Protein changes 48 hours after dexamethasone induction of Multicilin in Xenopus laevis A6-MCI kidney cells (rows 1–174 of 698)

A6-MCI cells are Xenopus kidney epithelial cells in which dexamethasone activates Multicilin, the master regulator of multiciliated cell fate. By about 48 hours most cells have become multiciliated. Induced cells at 48 hours are compared with uninduced cells.

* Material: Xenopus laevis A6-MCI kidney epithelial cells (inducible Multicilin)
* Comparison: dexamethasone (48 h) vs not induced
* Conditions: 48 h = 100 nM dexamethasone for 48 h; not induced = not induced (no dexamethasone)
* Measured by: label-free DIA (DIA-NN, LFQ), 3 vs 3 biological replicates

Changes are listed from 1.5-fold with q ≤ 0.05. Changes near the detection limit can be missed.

Of 5852 proteins tested, 463 were higher and 235 lower in “48 h” than in “not induced”.

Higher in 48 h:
* Outer dynein arm-docking complex subunit 4 (odad4) | 89×, 3/3 agree, q=4e-05
* Transmembrane protein 231 (LOC108715441) | 17×, 3/3 agree, q=4e-05
* Serine/threonine-protein kinase ULK4 isoform X1 (ulk4.L) | 17×, 3/3 agree, q=3e-06
* Dynein, axonemal, intermediate chain 1 L homeolog isoform X1 (dnai1.L) | 15×, 3/3 agree, q=8e-06
* Radial spoke head protein 9 homolog (rsph9.L) | 14×, 3/3 agree, q=7e-06
* Intraflagellar transport protein 56 (ttc26.L) | 13×, 3/3 agree, q=5e-06
* Nucleoside diphosphate kinase 7 (nme7.L) | 13×, 3/3 agree, q=1e-05
* Cilia- and flagella-associated protein 20 (cfap20) | 11×, 3/3 agree, q=1e-07
* Centrosomal protein CCDC61 (ccdc61.L) | 10×, 3/3 agree, q=5e-06
* Intraflagellar transport protein 74 homolog (ift74.S) | 10×, 3/3 agree, q=2e-06
* Cytoplasmic dynein 2 heavy chain 1 isoform X1 (dync2h1.L) | 9.9×, 3/3 agree, q=1e-06
* Intraflagellar transport protein 46 homolog (ift46.S) | 9×, 3/3 agree, q=1e-05
* Ankyrin-2 isoform X1 (LOC108706710) | 8.2×, 3/3 agree, q=3e-05
* Intraflagellar transport protein 88 homolog (ift88.S) | 8.1×, 3/3 agree, q=1e-05
* Interferon induced protein with tetratricopeptide repeats 1B L homeolog isoform X1 (ifit1b.L) | 7.5×, 3/3 agree, q=0.0005
* Centrosomal protein of 131 kDa isoform X1 (cep131.L) | 7.3×, 3/3 agree, q=2e-06
* Intraflagellar transport 27 L homeolog isoform X1 (ift27.L) | 7.3×, 3/3 agree, q=2e-06
* Protein unc-119 homolog B-B (unc119b-b) | 6.9×, 3/3 agree, q=2e-05
* Dynein 2 intermediate chain 2 L homeolog (dync2i2.L) | 6.8×, 3/3 agree, q=7e-06
* Intraflagellar transport protein 80 homolog (ift80.L) | 6.7×, 3/3 agree, q=3e-06
* Intraflagellar transport protein 122 homolog (ift122.L) | 6.6×, 3/3 agree, q=4e-05
* WD repeat-containing protein 35 (wdr35.S) | 6.6×, 3/3 agree, q=4e-05
* Intraflagellar transport protein 172 homolog (ift172.L) | 6.4×, 3/3 agree, q=0.0003
* Heat shock protein family B (Small) member 11 L homeolog (hspb11.L) | 6.3×, 3/3 agree, q=1e-06
* Glutathione hydrolase 6 (LOC108705079) | 6.3×, 3/3 agree, q=0.0002
* Intraflagellar transport protein 140 homolog (ift140.L) | 5.9×, 3/3 agree, q=1e-05
* Dynein light chain Tctex-type 1 L homeolog (dynlt1.L) | 5.6×, 3/3 agree, q=2e-06
* Tubulin beta chain (tubb4b.S) | 5.5×, 3/3 agree, q=1e-05
* X-linked retinitis pigmentosa GTPase regulator (rpgr.S) | 5.5×, 3/3 agree, q=3e-06
* Tyrosine-protein kinase (LOC108702042) | 5.5×, 3/3 agree, q=4e-05
* Cilia and flagella associated protein 410 S homeolog (cfap410.S) | 5.4×, 3/3 agree, q=7e-06
* Protein kintoun (dnaaf2) | 5.4×, 3/3 agree, q=2e-06
* Intraflagellar transport protein 81 homolog isoform X1 (ift81.L) | 5.4×, 3/3 agree, q=9e-05
* Calcyphosin-2 (caps2.L) | 5.2×, 3/3 agree, q=0.0002
* Intraflagellar transport protein 70A (ift70a) | 5.2×, 3/3 agree, q=5e-06
* Intraflagellar transport 22 S homeolog isoform X1 (ift22.S) | 5.2×, 3/3 agree, q=0.0007
* Calcyphosin-like protein isoform X1 (capsl.L) | 5.1×, 3/3 agree, q=8e-06
* Tyrosine-protein phosphatase non-receptor type (ptpn6.L) | 5×, 3/3 agree, q=2e-05
* WD repeat-containing protein 19 (wdr19.L) | 4.9×, 3/3 agree, q=0.0001
* Fas apoptotic inhibitory molecule L homeolog isoform X1 (faim.L) | 4.8×, 3/3 agree, q=0.0006
* Phospholipase A2 inhibitor subunit gamma B (LOC108697068) | 4.5×, 3/3 agree, q=2e-05
* L-threonine 3-dehydrogenase, mitochondrial isoform X1 (tdh.S) | 4.4×, 3/3 agree, q=0.004
* Phospholipid scramblase (LOC108711793) | 4.4×, 3/3 agree, q=2e-05
* Histone H4 (h4c4.L) | 4.3×, 3/3 agree, q=0.007
* Core histone macro-H2A (macroh2a1.L) | 4.2×, 3/3 agree, q=0.004
* Chc1-a protein (rcc1.L) | 4.2×, 3/3 agree, q=0.009
* Centrosomal protein 43 L homeolog isoform X1 (cep43.L) | 4.2×, 3/3 agree, q=2e-06
* Dynein axonemal assembly factor 5 (dnaaf5) | 3.9×, 3/3 agree, q=3e-06
* Acylphosphatase-1 (acyp1) | 3.8×, 3/3 agree, q=3e-06
* riboflavin kinase (rfk.L) | 3.7×, 3/3 agree, q=5e-05
* Kinesin-like protein (kif9.S) | 3.6×, 3/3 agree, q=0.01
* Galectin (lgals4.1.L) | 3.6×, 3/3 agree, q=0.0001
* Dynein assembly factor 5, axonemal-like (dnaaf5.S) | 3.6×, 3/3 agree, q=2e-06
* beta-N-acetylhexosaminidase (hexdl.L) | 3.6×, 3/3 agree, q=3e-05
* Solute carrier family 7 member 3 L homeolog isoform X1 (slc7a3.L) | 3.5×, 3/3 agree, q=0.0003
* Alpha-catulin (ctnnal1.S) | 3.4×, 3/3 agree, q=0.0001
* Protein DPCD (dpcd) | 3.4×, 3/3 agree, q=3e-06
* Kinesin-like protein (kif2a.S) | 3.4×, 3/3 agree, q=2e-05

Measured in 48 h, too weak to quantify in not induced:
* Mitochondria-eating protein (spata18a.L) | 3/3 replicates
* Adenylate kinase 7 S homeolog isoform X1 (ak7.S) | 3/3 replicates
* Radial spoke head protein 6 homolog A (rsph6a.L) | 3/3 replicates
* EF-hand domain-containing family member C2 isoform X1 (efhc2.L) | 3/3 replicates
* Axonemal dynein light intermediate polypeptide 1 (dnali1) | 3/3 replicates
* DnaJ heat shock protein family (Hsp40) member B13 S homeolog (dnajb13.S) | 3/3 replicates
* MGC53484 protein (trim29.L) | 3/3 replicates
* Tektin-4 (tekt4) | 3/3 replicates
* Dynein axonemal assembly factor 1 (LOC108715377) | 3/3 replicates
* Mitochondria-eating protein (spata18a.S) | 3/3 replicates
* EF-hand domain (C-terminal) containing 1 L homeolog (efhc1.L) | 3/3 replicates
* Thioredoxin domain-containing protein 6 (nme9) | 3/3 replicates
* Testis-specific gene 10 protein isoform X1 (tsga10.L) | 3/3 replicates
* Sperm-associated antigen 16 protein isoform X1 (LOC108701857) | 3/3 replicates
* MGC130870 protein (spag6.L) | 3/3 replicates
* Cilia- and flagella-associated protein 100 (cfap100.L) | 3/3 replicates
* EF-hand domain-containing family member C2 (efhc2.S) | 3/3 replicates
* Adenylate kinase isoenzyme 1 (ak1.S) | 3/3 replicates
* Sperm autoantigenic protein 17 L homeolog isoform X1 (spa17.L) | 3/3 replicates
* Dynein heavy chain 9, axonemal isoform X1 (dnah9.S) | 3/3 replicates
* Enkurin domain-containing protein 1 isoform X1 (enkd1.L) | 3/3 replicates
* EF-hand calcium-binding domain-containing protein 5 isoform X1 (efcab5.S) | 3/3 replicates
* Heat shock 70 kDa protein-like (LOC121393044) | 3/3 replicates
* Tubulin polymerization-promoting protein family member 3-like (tppp3.S) | 3/3 replicates
* Centrosomal protein of 76 kDa (cep76) | 3/3 replicates
* Carbonic anhydrase (ca2.L) | 3/3 replicates
* Nuclear protein MDM1 (mdm1.L) | 3/3 replicates
* Ankyrin repeat domain 42 L homeolog isoform X1 (ankrd42.L) | 3/3 replicates
* Centrin 4 L homeolog (cetn4.L) | 3/3 replicates
* Dynein assembly factor 6, axonemal (dnaaf6.L) | 3/3 replicates
* Dynein axonemal assembly factor 8 (dnaaf8) | 3/3 replicates
* Rootletin (LOC108717099) | 3/3 replicates
* Tektin (tekt1.L) | 3/3 replicates
* Mitochondria-eating protein (spata18) | 3/3 replicates
* CD44 antigen (cd44.S) | 3/3 replicates
* Dynein light chain Tctex-type protein 2B (dynlt2b.L) | 3/3 replicates
* LOC495937 protein (ppil6.S) | 3/3 replicates
* Ciliary microtubule associated protein 1A (cimap1a) | 3/3 replicates
* Cilia- and flagella-associated protein 298-A (cfap298-a) | 3/3 replicates
* Cilia and flagella associated protein 52 S homeolog (cfap52.S) | 3/3 replicates
* Leucine-rich repeat-containing protein 23 isoform X1 (lrrc23.S) | 3/3 replicates
* Dynein regulatory complex protein 1 (ccdc65.S) | 3/3 replicates
* Tektin (tekt2.S) | 3/3 replicates
* Dynein heavy chain 7, axonemal isoform X2 (dnah7.L) | 3/3 replicates
* Dynein axonemal intermediate chain 2 (dnai2) | 3/3 replicates
* Enkurin, TRPC channel interacting protein L homeolog (enkur.L) | 3/3 replicates
* Adenylate kinase 8 (ak8) | 3/3 replicates
* B9 domain-containing protein 2 (b9d2) | 3/3 replicates
* Ropporin-1-like protein (ropn1l) | 3/3 replicates
* Tectonic-1 (tctn1.L) | 3/3 replicates
* Serine/threonine kinase-like domain containing 1 L homeolog isoform X1 (stkld1.L) | 3/3 replicates
* Leucine-rich repeat-containing protein 74B isoform X1 (lrrc74b.L) | 3/3 replicates
* F-box only protein 16 isoform X1 (fbxo16.L) | 3/3 replicates
* Sperm acrosome associated 9 L homeolog isoform X1 (spaca9.L) | 3/3 replicates
* Leucine-rich repeat and guanylate kinase domain-containing protein (lrguk.L) | 3/3 replicates
* IgGFc-binding protein-like isoform X1 (LOC121395681) | 3/3 replicates
* Tetratricopeptide repeat protein 12 isoform X1 (ttc12.L) | 3/3 replicates
* Dynein regulatory complex protein 11 (iqca1.L) | 3/3 replicates

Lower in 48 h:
* Tanabin isoform X1 (nes.S) | 4.1×, 3/3 agree, q=0.0003
* Tanabin-like (nes.L) | 3.9×, 3/3 agree, q=5e-05
* Tetraspanin (tspan36.S) | 3.8×, 3/3 agree, q=0.0003
* MGC64432 protein (sqstm1.L) | 3.7×, 3/3 agree, q=0.0006
* MGC86272 protein (scd.S) | 3.6×, 3/3 agree, q=0.0006
* receptor protein-tyrosine kinase (pdgfrb.S) | 3.6×, 3/3 agree, q=0.005
* Acyl-CoA desaturase (scd.L) | 3.3×, 3/3 agree, q=0.0002
* Long-chain-fatty-acid--CoA ligase ACSBG2-like isoform X1 (acsbg2.S) | 3.3×, 3/3 agree, q=0.0006
* MGC52622 protein (MGC52622) | 3.2×, 3/3 agree, q=9e-06
* Palladin isoform X1 (palld.L) | 3×, 2/2 agree, q=0.02
* Carboxypeptidase (scpep1.L) | 3×, 3/3 agree, q=0.004
* Uncharacterized protein LOC108696896 isoform X1 (LOC108696896) | 2.9×, 2/2 agree, q=0.009
* LIM and cysteine-rich domains protein 1 (lmcd1.L) | 2.9×, 3/3 agree, q=0.02
* Uncharacterized protein XB22169600.L (XB22169600.L) | 2.9×, 3/3 agree, q=0.0002
* Epiplakin-like (LOC108718623) | 2.8×, 3/3 agree, q=3e-05
* Uncharacterized protein LOC108695500 (LOC108695500) | 2.8×, 3/3 agree, q=5e-05
* Trophoblast glycoprotein (tpbg.S) | 2.7×, 2/2 agree, q=0.02
* Neuronal migration protein doublecortin isoform X1 (dcx.L) | 2.6×, 3/3 agree, q=0.0005
* MGC52676 protein (rrm2b.S) | 2.6×, 2/2 agree, q=0.005
* ATP binding cassette subfamily B member 1 L homeolog (abcb1.L) | 2.6×, 3/3 agree, q=9e-06
* G1/S-specific cyclin-D2 (ccnd2) | 2.5×, 3/3 agree, q=0.001
* Uncharacterized protein LOC108707333 (XB5953480.S) | 2.5×, 3/3 agree, q=0.02
* Collagen alpha-1(XVII) chain isoform X1 (col17a1.L) | 2.4×, 3/3 agree, q=0.004
* Palm2-akap2 fusion S homeolog isoform X1 (palm2akap2.S) | 2.4×, 3/3 agree, q=0.0001
* Girdin isoform X1 (LOC431899) | 2.4×, 3/3 agree, q=0.0002
* hexokinase (LOC108696205) | 2.4×, 3/3 agree, q=0.0003
* Acyl-CoA (8-3)-desaturase (fads1.S) | 2.4×, 3/3 agree, q=0.007
* 7-dehydrocholesterol reductase L homeolog isoform X1 (dhcr7.L) | 2.4×, 3/3 agree, q=0.0006
* Oxidative stress-induced growth inhibitor 2 (osgin2.S) | 2.3×, 3/3 agree, q=0.002
* Nesprin-3 isoform X1 (syne3.L) | 2.3×, 2/2 agree, q=0.001
* ER lumen protein-retaining receptor 2 (kdelr2) | 2.3×, 3/3 agree, q=0.02
* Epithelial cell adhesion molecule S homeolog (epcam.S) | 2.3×, 3/3 agree, q=0.0009
* Interleukin-17D (LOC108701082) | 2.3×, 3/3 agree, q=0.004
* C-Jun-amino-terminal kinase-interacting protein 4 isoform X1 (spag9.L) | 2.3×, 3/3 agree, q=0.001
* Cytochrome P450 family 51 subfamily A member 1 S homeolog (cyp51a1.S) | 2.2×, 3/3 agree, q=0.003
* Nurim (nrm) | 2.2×, 3/3 agree, q=3e-05
* Inverted formin-2 (inf2) | 2.2×, 3/3 agree, q=0.0003
* Glutathione hydrolase (ggt1.L) | 2.2×, 3/3 agree, q=4e-05
* C-Jun-amino-terminal kinase-interacting protein 3 isoform X1 (LOC108701610) | 2.2×, 3/3 agree, q=0.01
* ADP-ribosyl cyclase/cyclic ADP-ribose hydrolase (cd38.L) | 2.2×, 3/3 agree, q=0.0003
* Serine protease (LOC108705812) | 2.2×, 3/3 agree, q=0.001
* Ribonucleotide reductase M2 polypeptide (rrm2.2.L) | 2.2×, 2/2 agree, q=0.01
* Glycolipid transfer protein A (gltp-a) | 2.1×, 3/3 agree, q=0.0008
* Sorting nexin-8 (snx8.L) | 2.1×, 3/3 agree, q=0.004
* Uncharacterized protein LOC108719503 (LOC108719503) | 2.1×, 3/3 agree, q=0.001
* Basal cell adhesion molecule (Lutheran blood group) L homeolog precursor (bcam.L) | 2.1×, 3/3 agree, q=0.0001
* Supervillin isoform X1 (svil.L) | 2.1×, 3/3 agree, q=0.0007
* Insulin-like growth factor-binding protein 5 (igfbp5) | 2.1×, 3/3 agree, q=0.02
* Tartrate-resistant acid phosphatase type 5 (acp5.L) | 2.1×, 3/3 agree, q=0.002
* C-C motif chemokine 20 (LOC108718219) | 2.1×, 3/3 agree, q=0.01
* WD repeat-containing protein 81 (wdr81.L) | 2.1×, 2/2 agree, q=0.03
* Protocadherin-1 isoform X1 (pcdh1.S) | 2.1×, 3/3 agree, q=0.003
* ADAM metallopeptidase domain 9 L homeolog (adam9.L) | 2.1×, 3/3 agree, q=0.0003
* acetyl-CoA carboxylase (acaca.L) | 2.1×, 3/3 agree, q=0.02
* Calmodulin-regulated spectrin-associated protein 2 isoform X1 (camsap2.S) | 2×, 2/2 agree, q=0.05
* Myogenesis-regulating glycosidase (myorg.S) | 2×, 2/2 agree, q=0.04
* Interferon regulatory factor 3 (irf7.L) | 2×, 3/3 agree, q=0.0003
* DNA polymerase alpha subunit B (pola2.L) | 2×, 3/3 agree, q=0.02

The rising rows include a broad set of motile-cilium parts: both IFT-A (IFT122, IFT140, WDR35) and IFT-B (IFT46, IFT74, IFT80, IFT88, IFT172) subunits, axonemal dyneins and their assembly factors, radial spoke heads, tektin-4 and hydin. The intermediate filament nestin and doublecortin fall several-fold. These changes may reflect a switch in cell identity, but not every cell in the culture becomes multiciliated and dexamethasone also acts as a glucocorticoid, so some decreases may follow the loss of the undifferentiated state or hormone signalling.